# TRX2 (Triplex capsid protein 2), Human cytomegalovirus [F5HIN9]

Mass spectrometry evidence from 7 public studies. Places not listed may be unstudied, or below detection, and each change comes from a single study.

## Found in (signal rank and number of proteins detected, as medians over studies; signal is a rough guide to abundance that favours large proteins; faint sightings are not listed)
HFFF2 cells (Homo sapiens with Human betaherpesvirus 5) [#530 of 6800 (1 study)]
fibroblasts (Homo sapiens with human cytomegalovirus) [#1000 of 6600 (1 study)]
HFFF-TERT fibroblasts (Homo sapiens with human cytomegalovirus) [#1000 of 5800 (1 study)]
HFFF-TERT fibroblasts (Homo sapiens with Human betaherpesvirus 5) [#2500 of 7000 (2 studies, 980 to 3900)]

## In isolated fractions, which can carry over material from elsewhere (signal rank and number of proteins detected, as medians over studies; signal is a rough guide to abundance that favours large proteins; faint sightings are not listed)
virions (Human betaherpesvirus 5 with Homo sapiens) [#14 of 2300 (2 studies, 9 to 18)]